Title: Homo sapiens MTUS1, Microtubule-associated tumor suppressor 1

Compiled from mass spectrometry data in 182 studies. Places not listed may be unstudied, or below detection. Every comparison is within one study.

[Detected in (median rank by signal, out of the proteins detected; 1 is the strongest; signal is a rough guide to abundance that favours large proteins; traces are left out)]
• soleus muscle — rank 57 of 5800 (1 study)
• A549-hACE2 cells — rank 350 of 6700 (1 study)
• A549-hACE2 cells (Homo sapiens with Severe acute respiratory syndrome coronavirus 2) — rank 400 of 6700 (1 study)
• A549 cells (Homo sapiens with Simian adenovirus Y25 with Severe acute respiratory syndrome coronavirus 2) — rank 540 of 6400 (1 study)
• Huh7 cells (Homo sapiens with MERS coronavirus) — rank 1200 of 6900 (1 study)
• A549-ACE2 cells — rank 1100 of 6000 (2 studies, 360 to 1900)
• A549-ACE2 cells (Homo sapiens with Severe acute respiratory syndrome coronavirus 2) — rank 1200 of 6000 (2 studies, 530 to 1800)
• testis — rank 750 of 2000 (1 study)
• OV81.2 cells — rank 1400 of 7200 (1 study)
• A549 cells — rank 1400 of 6300 (24 studies, middle half 860 to 2300)
• OV231 cells — rank 1600 of 7200 (1 study)
• left atrium — rank 1400 of 5300 (1 study)
• A549 cells (Homo sapiens with Influenza A virus) — rank 1700 of 7100 (4 studies, 1500 to 3100)
• QH cells — rank 1200 of 3500 (1 study)
• Huh7 cells (Homo sapiens with SARS coronavirus) — rank 1700 of 6500 (1 study)
• stem cell-derived islets — rank 1500 of 4700 (1 study)
• PEO1 cells — rank 1700 of 6300 (1 study)
• hCMEC/D3 cells — rank 1300 of 3200 (1 study)
• right atrial appendage — rank 1400 of 3900 (1 study)
• ovarian tumor — rank 1800 of 6400 (1 study)
• decidua — rank 1100 of 1900 (1 study)
• A549 cells (Homo sapiens with Severe acute respiratory syndrome coronavirus 2) — rank 1600 of 4500 (3 studies, 840 to 2100)
• A549-ACE2 cells (Homo sapiens with Severe acute respiratory syndrome-related coronavirus) — rank 1900 of 5700 (1 study)
• chorionic villi — rank 1000 of 1500 (1 study)
• dermal microvascular endothelial cells — rank 2100 of 6500 (1 study)
• heart — rank 1400 of 2800 (1 study)
• Huh7 cells (Homo sapiens with Severe acute respiratory syndrome coronavirus 2) — rank 2400 of 7600 (1 study)
• heart left ventricle — rank 2200 of 5300 (2 studies, 1100 to 3300)
• KM12L4a cells — rank 2300 of 5600 (1 study)
• Caco-2 cells (Homo sapiens with Severe acute respiratory syndrome coronavirus 2) — rank 2100 of 4900 (2 studies, 1200 to 3000)
• A-498 cells — rank 2700 of 7400 (1 study)
• Calu-3 cells (Homo sapiens with Severe acute respiratory syndrome coronavirus 2) — rank 2700 of 7400 (3 studies, 2200 to 3000)
• OE33 cells — rank 1900 of 3700 (1 study)
• A549 cells (Homo sapiens with Influenza B virus) — rank 2300 of 5300 (1 study)
• 1321N1 cells — rank 3300 of 11000 (1 study)
• HCCLM3 cells — rank 2500 of 5800 (1 study)
• AsPC-1 cells — rank 2400 of 5300 (2 studies, 2100 to 2600)
• right atrium — rank 2300 of 5200 (2 studies, 1300 to 3400)
• Caco-2 cells — rank 2400 of 5700 (2 studies, 1400 to 3500)
• K029A cells — rank 2700 of 6600 (1 study)
• LS180 cells — rank 3600 of 11000 (1 study)
• liver — rank 2700 of 5800 (4 studies, 990 to 4000)
• OVCAR-3 cells — rank 3400 of 8700 (2 studies, 1500 to 5300)
• MDA-MB-468 cells — rank 3500 of 8800 (2 studies, 3300 to 3600)
• HCT116 cells — rank 3100 of 6700 (15 studies, middle half 2300 to 3400)
• RCC4 cells — rank 3000 of 6300 (1 study)
• KM12 cells — rank 2900 of 5500 (2 studies, 2400 to 3300)
• hepatocytes — rank 2800 of 5200 (2 studies, 2500 to 3100)
• liver spheroids — rank 3000 of 5900 (1 study)
• cancer cell lines — rank 3300 of 7300 (1 study)
• left ventricle — rank 2800 of 5000 (1 study)
• prostate cancer organoids — rank 3400 of 7100 (1 study)
• Huh7 cells — rank 3600 of 7900 (6 studies, 1000 to 5200)
• NCI-H929 cells — rank 3800 of 8500 (1 study)
• HT-29 cells — rank 3600 of 7500 (1 study)
• 293T cells (Homo sapiens with Severe acute respiratory syndrome coronavirus 2) — rank 3600 of 7600 (1 study)
• 293T cells — rank 3600 of 7600 (1 study)
• lung — rank 4200 of 9800 (2 studies, 3500 to 4900)
• KM12SM cells — rank 3500 of 6700 (1 study)
• KM12C cells — rank 3500 of 6800 (1 study)
• HaCaT cells — rank 3300 of 5800 (1 study)
• iPSC-derived cardiomyocytes — rank 2900 of 4600 (2 studies, 1900 to 4000)
• MCF7 cells — rank 3500 of 6600 (3 studies, 3100 to 5700)
• prostate cancer cells — rank 4000 of 8400 (2 studies, 3000 to 4900)
• pancreas — rank 3500 of 6300 (2 studies, 2700 to 4200)
• pancreatic islets — rank 3000 of 4700 (1 study)
• HaCaT cells (Homo sapiens with Human alphaherpesvirus 1) — rank 3300 of 5800 (1 study)
• urothelial cells (Homo sapiens with BK polyomavirus) — rank 3800 of 7500 (1 study)
• urothelial cells — rank 3900 of 7500 (1 study)
• BT-20 cells — rank 4100 of 8100 (1 study)
• HPAC cells — rank 3700 of 6100 (1 study)
• U2OS cells — rank 4300 of 8000 (4 studies, 3300 to 6200)
• exocrine pancreas — rank 3700 of 5800 (2 studies, 3300 to 4000)
• colon cancer cells — rank 3800 of 6100 (1 study)
• cholangiocytes — rank 4300 of 7500 (1 study)
• HEK293 cells — rank 4800 of 9000 (3 studies, 2800 to 5600)
• SK-MEL-2 cells — rank 4600 of 8000 (1 study)
• induced hepatocytes — rank 3900 of 5900 (1 study)
• Flp-In T-REx 293 cells — rank 4700 of 8300 (1 study)
• synovial membrane — rank 4300 of 7000 (1 study)
• pancreatic tumor — rank 4700 of 8200 (2 studies, 4300 to 5000)
• COR-L24 cells — rank 4800 of 8500 (1 study)
• GP2d cells — rank 4100 of 6200 (1 study)
• gastric cancer cell lines — rank 4500 of 7500 (1 study)
• DLD-1 cells — rank 4700 of 8100 (2 studies, 3500 to 5900)
• A431 cells — rank 4700 of 7900 (1 study)
• A673 cells — rank 4200 of 6300 (1 study)
• A375 cells — rank 5000 of 9000 (1 study)
• iPSC-derived retinal pigment epithelium — rank 4600 of 7600 (1 study)
• tumor — rank 4200 of 6200 (1 study)
• metastatic pancreatic ductal adenocarcinoma tumor — rank 4500 of 7000 (1 study)
• SK-MEL-28 cells — rank 5600 of 11000 (1 study)
• KYSE-270 cells — rank 5000 of 8300 (1 study)
• HepG2 cells — rank 4900 of 7800 (11 studies, middle half 3900 to 5000)
• SK-N-BE(2) cells — rank 4800 of 7600 (1 study)
• NCI-H1975 cells — rank 5000 of 7900 (1 study)
• WM239A cells — rank 4700 of 7100 (1 study)
• MM.1S cells — rank 5300 of 8300 (1 study)
• MAST109 cells — rank 5500 of 8700 (1 study)
• Merkel cell carcinoma xenograft tumor (Homo sapiens with Mus musculus) — rank 6100 of 11000 (1 study)
• MDA-MB-231 cells — rank 5700 of 9400 (1 study)
• KCNR cells — rank 5600 of 8700 (1 study)
• TT cells — rank 5400 of 8100 (1 study)
• colon organoids — rank 5200 of 7400 (1 study)
• HUVEC — rank 5600 of 8500 (1 study)
• embryoid bodies — rank 5800 of 8900 (1 study)
• Mast97 cells — rank 5800 of 8700 (1 study)
• SH-SY5Y cells — rank 5900 of 9000 (2 studies, 5700 to 6200)
• endothelial colony forming cells — rank 5800 of 8300 (1 study)

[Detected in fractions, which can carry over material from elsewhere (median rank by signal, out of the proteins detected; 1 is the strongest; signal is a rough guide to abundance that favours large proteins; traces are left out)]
• T47D cells, mitochondria — rank 320 of 2100 (1 study)
• Huh7 cells, cytoplasm — rank 1300 of 5700 (1 study)

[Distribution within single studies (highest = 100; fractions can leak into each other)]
• esophagus cancer cell lines 100, stomach cancer cell lines 81, liver cancer cell lines 73, large intestine cancer cell lines 68, down to thyroid cancer cells 19
• HCC1954 cells 100, MCF7 cells 86, HCC70 cells 69, LCC2 cells 58, down to BT-549 cells 33
• HCC1143 cells 100, HCC1419 cells 86, MCF7 cells 66, T47D cells 55, down to CAL-51 cells 26
• MDA-MB-468 cells 100, HCC1937 cells 78, SUM185PE cells 63, MDA-MB-231 cells 49, down to BT-549 cells 31
• MOLT-4 cells 100, MOLT-14 cells 73, 697 cells 71, MHH-CALL-3 cells 65, down to Kasumi-2 cells 11
• HCT116 cells 100, U2OS cells 40, HEK293T cells 24, RPE1 cells 11
• PLC/PRF/5 cells 100, HepG2 cells 28, Huh7 cells 27, HuH-1 cells 20, down to HuH-6 cells 1
• AsPC-1 cells 100, HPAC cells 30, Panc 10.05 cells 20, SW1990 cells 5
• A549 cells 100, HepG2 cells 14, U2OS cells 7, HEK293 cells 2, down to Jurkat cells 1
• PLC/PRF/5 cells 100, HepG2 cells 28, Huh7 cells 28, HuH-1 cells 20, down to Huh-6 cells 1

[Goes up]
• human A431 epidermoid carcinoma cells | gefitinib (24 h) vs untreated, both with control siRNA | 1.4× (n=3)
• human A431 epidermoid carcinoma cells | gefitinib (48 h) vs untreated, both with control siRNA | 1.7× (n=3)
• human A431 epidermoid carcinoma cells | gefitinib (48 h) vs untreated, both with BCL6 siRNA | 1.3× (n=3)
• human Calu-3 cells | SARS-CoV-2 infection (24 h) vs mock | 1.4× (n=3)
• cultured human cells (FamC set) | Torin vs DMSO | 1.6× (n=4)
• cultured human cells (FamB set) | Torin vs DMSO | 1.4× (n=4)
• embryoid bodies differentiated from human HS980 embryonic stem cells vs human HS980 embryonic stem cells | embryoid body differentiation vs undifferentiated stem cells | 2.6× (n=3)
• induced hepatocytes differentiated from human iPSCs in culture vs human induced pluripotent stem cells | induced hepatocytes vs iPSCs, both control | quantified only in iHep control (n=5)
• human iPSC-derived cardiomyocytes | day 60 vs day 5 of maturation, wild type | 96× (n=3)
• human MCF7 breast cancer cells | tamoxifen-resistant (TAMR) vs parental, both serum-starved and unstimulated | 6.3× (n=3)
• human PSN1 pancreatic cancer cells | JNJ-64619178 plus indisulam (96 h) vs DMSO | 1.8× (n=8)
• human ReNcell neural stem cells differentiated into neurons | day 3 vs day 0 of neuronal induction, 2D culture | 1.6× (n=2)
• human ReNcell neural stem cells differentiated into neurons | day 8 vs day 0 of neuronal induction, 2D culture | 2.3× (n=2)
• human ReNcell neural stem cells differentiated into neurons | day 18 vs day 0 of neuronal induction, 2D culture | 3× (n=2)
• human ReNcell neural stem cells differentiated into neurons | day 8 vs day 0 of neuronal induction, 3D culture | 1.8× (n=2)
• formalin-fixed paraffin-embedded testis biopsies from men with azoospermia | Sertoli cell only syndrome vs obstructive azoospermia with normal spermatogenesis | 2.1× (n=9)
• chromatin fraction of human U2OS cells | H2O2 (60 min) vs untreated | quantified only in H2O2 60 min (n=4)

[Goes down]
• human A549 lung carcinoma cells (lysate) | actinomycin D + nutlin-3a vs untreated | quantified only in control (n=3)
• human A549 cells | PR8 wild-type influenza A virus infection vs mock | 1.8× (n=6)
• human A549 cells | PR8 virus with NS1 F103/M106 infection vs mock | 1.7× (n=6)
• human A549 lung adenocarcinoma cells | bleomycin (60 ug/mL, 72 h) vs DMSO control | 2× (n=5)
• human A549 lung carcinoma cells | PRDX6 knockdown vs control siRNA | quantified only in Control (n=3)
• human A549-ACE2 cells | tubercidin vs DMSO, SARS-CoV infected | 1.7× (n=4)
• human A549-ACE2 cells | tubercidin vs DMSO, SARS-CoV-2 infected | 1.6× (n=4)
• cultured human cells | covalent PIN1 inhibitor CL41 vs DMSO | 1.9× (n=2)
• cultured human cells | covalent PIN1 inhibitor CL71 vs DMSO | 1.7× (n=2)
• cultured human cells | covalent PIN1 inhibitor CL74 vs DMSO | 1.4× (n=2)
• cultured human cells (FamC set) | Torin plus CK2 inhibitor vs Torin alone | 1.4× (n=4)
• human HEK cells with inducible His-tagged SPG7 | doxycycline-induced SPG7 E409Q vs uninduced (DMSO) | 1.7× (n=5)
• human K029A melanoma cells | chronic BRAF-inhibitor resistant vs parental, both DMSO-treated | 10× (n=3)
• early-stage non-small cell lung cancer tumours | squamous cell carcinoma vs adenocarcinoma | 1.6× (n=32)
• early-stage non-small cell lung cancer tumours | large cell carcinoma vs adenocarcinoma | 1.3× (n=22)
• early-stage non-small cell lung cancer tumours | large cell neuroendocrine carcinoma vs adenocarcinoma | 1.8× (n=10)
• human SK-MEL-2 melanoma cells | CDS2 knockout vs control sgRNA | 1.6× (n=4)
• human U2OS osteosarcoma cells | Nutlin-3a (24 h) vs DMSO, in RFX7 knock-out cells | 1.9× (n=10)

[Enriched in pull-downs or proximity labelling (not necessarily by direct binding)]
• anti-HA pull-downs from human A549 cells expressing HA-tagged viral proteins | HA-SARS-CoV ORF9b pull-down vs control pull-down | 2.8× (n=4)
• streptavidin pull-downs of biotinylated proteins from human cells with doxycycline-inducible TurboID fusions | RAF1 catalytic domain-TurboID vs GFP-TurboID, both in full medium | 2× (n=3)
• streptavidin pull-downs of biotinylated proteins from human cells with doxycycline-inducible TurboID fusions | RAF1 catalytic domain-TurboID vs GFP-TurboID, both serum starved for 20 h | 2.4× (n=3)
• streptavidin pull-downs of biotinylated proteins from human cells with doxycycline-inducible TurboID fusions | RAF1 catalytic domain-TurboID vs GFP-TurboID, both amino acid starved for 30 min | 2.6× (n=3)
• anti-HA pull-downs from human cultured cells arrested in mitosis with nocodazole and treated with BI-2536 | PLK1-3HA pull-down vs control pull-down | 10× (n=6)
• streptavidin pull-downs of APEX2-labelled proteins from human HEK293 cells expressing APEX2-fused constructs | wild-type TTP-APEX2 pull-down vs GFP-APEX2 pull-down | 2× (n=3)
• streptavidin pull-downs of biotinylated proteins from human HEK293 DPP9 knockout Flp-In T-REx cells | HA-miniTurboID-DPP9 S730A pull-down vs cells without bait, both with thapsigargin | quantified only in mTB-DPP9 S730A bait (n=2)
• anti-GFP pull-downs from human HEK293T cells transiently expressing GFP-fusion proteins | GFP-TRIB3 N-terminal deletion pull-down vs GFP alone | quantified only in TRIB3 dN (n=3)
• streptavidin pull-downs of APEX2-labelled proteins from doxycycline-induced human HEK293T cells expressing APEX2 fusion constructs | wild-type TTP-APEX2 pull-down vs GFP-APEX2 control | 2.7× (n=3)
• streptavidin pull-downs of APEX2-labelled proteins from doxycycline-induced human HEK293T cells expressing APEX2 fusion constructs | TTP zinc-finger mutant-APEX2 pull-down vs GFP-APEX2 control | 2.1× (n=3)
• anti-FLAG pull-downs from human HKE3 colon cancer cells | FLAG-BAD pull-down vs empty vector pull-down | 3.6× (n=6)
• StcE E447D mucin pull-downs from human OVCAR-3 ovarian cancer cell lysate vs human OVCAR-3 ovarian cancer cell lysate | StcE E447D pull-down vs unenriched lysate | 46× (n=3)
• StcE E447D mucin pull-downs from human SK-BR-3 breast cancer cell lysate vs human SK-BR-3 breast cancer cell lysate | StcE E447D pull-down vs unenriched lysate | 3900× (n=3)

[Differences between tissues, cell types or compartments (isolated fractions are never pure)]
• Homo sapiens A549 cells | late vs early endosomes, infected without amphotericin B | 1.7× lower (n=3)
• Homo sapiens | HCT116 vs HCT15 cells, both with BSA vehicle | 3.4× higher (n=6)

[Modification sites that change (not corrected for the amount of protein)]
• S1203 phosphorylation (Q9ULD2): human cardiac myocytes (HCM) in culture | 10% serum (10 min) vs untreated | 3.5× higher (n=4)
• S1203 phosphorylation (Q9ULD2): human DLD-1 cells | 10% serum (10 min) vs untreated | 3× higher (n=4)
• S1203 phosphorylation (Q9ULD2): human HaCaT cells | 10% serum (10 min) vs untreated | 3.4× higher (n=4)
• S1203 phosphorylation (Q9ULD2): human ML-1 cells | 10% serum (10 min) vs untreated | 2.4× higher (n=4)
• S1224 phosphorylation (Q9ULD2): human DLD-1 cells | 10% serum (10 min) vs untreated | 1.5× higher (n=4)
• S1255 phosphorylation (Q9ULD2): human BT-474 cells | 10% serum (10 min) vs untreated | 1.7× higher (n=4)
• S1255 phosphorylation (Q9ULD2): human DLD-1 cells | 10% serum (10 min) vs untreated | 2.1× higher (n=4)
• S1255 phosphorylation (Q9ULD2): human HCT116 cells | Salmonella infection (2 h) vs uninfected | 2× lower (n=3)
• S1255 phosphorylation (Q9ULD2): human HCT116 cells | Salmonella infection for 2 h vs 30 min | 1.7× lower (n=3)
• S1255 phosphorylation (Q9ULD2): human HepG2 cells | 10% serum (10 min) vs untreated | 2× higher (n=4)
• S1255 phosphorylation (Q9ULD2): human ML-1 cells | 10% serum (10 min) vs untreated | 2.1× higher (n=4)
• S1264 phosphorylation (Q9ULD2): human 59M ovarian cancer cells | CT45 siRNA vs control siRNA, untreated | 1.7× lower (n=4)
• S1264 phosphorylation (Q9ULD2): human DLD-1 cells | 10% serum (10 min) vs untreated | 1.7× lower (n=4)
• S1264 phosphorylation (Q9ULD2): human U2OS osteosarcoma cells | ionizing irradiation vs untreated, RNA-Bee lysis | 2.5× higher (n=3)
• S1266 phosphorylation (Q9ULD2): human HaCaT cells | 10% serum (10 min) vs untreated | 5.8× lower (n=4)
• S1268 phosphorylation (Q9ULD2): human 59M ovarian cancer cells | CT45 siRNA vs control siRNA, untreated | 1.7× lower (n=4)
• S1268 phosphorylation (Q9ULD2): human DLD-1 cells | 10% serum (10 min) vs untreated | 1.5× higher (n=4)
• S1268 phosphorylation (Q9ULD2): human HaCaT cells | 10% serum (10 min) vs untreated | 3.5× higher (n=4)
• S199 phosphorylation (Q9ULD2): human BT-474 cells | 10% serum (10 min) vs untreated | 8.5× higher (n=4)
• S199 phosphorylation (Q9ULD2): human DLD-1 cells | 10% serum (10 min) vs untreated | 4.8× higher (n=4)
• S199 phosphorylation (Q9ULD2): human HaCaT cells | 10% serum (10 min) vs untreated | 43× higher (n=4)
• S199 phosphorylation (Q9ULD2): human HepG2 cells | 10% serum (10 min) vs untreated | 3.4× higher (n=4)
• S398 phosphorylation (Q9ULD2): human HaCaT cells | 10% serum (10 min) vs untreated | 47× higher (n=4)
• S399 phosphorylation (Q9ULD2): human BT-474 cells | 10% serum (10 min) vs untreated | 57× lower (n=4)
• S443 phosphorylation (Q9ULD2): human OE19 oesophageal adenocarcinoma cells | lapatinib (24 h) vs DMSO | 1.7× higher (n=3)
• S443 phosphorylation (Q9ULD2): human PANC-1 pancreatic carcinoma cells | vvDD-IL2 vaccinia virus infection vs mock | 1.5× lower (n=4)
• S740 phosphorylation (Q9ULD2): human iPSC-derived alveolar epithelial type 2 cells carrying doxycycline-inducible KRAS G12D | doxycycline-induced KRAS G12D vs vehicle | 1.3× higher (n=4)
• S740 phosphorylation (Q9ULD2): human SW837 colorectal cancer cells | MRTX1257 (24 h) vs DMSO | 1.7× higher (n=4)
• S740 phosphorylation (Q9ULD2): human SW837 colorectal cancer cells | MRTX1257 (72 h) vs DMSO | 1.6× higher (n=4)
• T551 and/or S554 phosphorylation (Q9ULD2): differentiated human SGBS adipocytes at day 12 | 2 µM rosiglitazone vs solvent control | 4.2× lower (n=4)
• T551 and/or S554 phosphorylation (Q9ULD2): differentiated human SGBS adipocytes at day 12 vs human SGBS preadipocytes | differentiated adipocytes (solvent) vs preadipocytes | quantified only in solvent (n=4)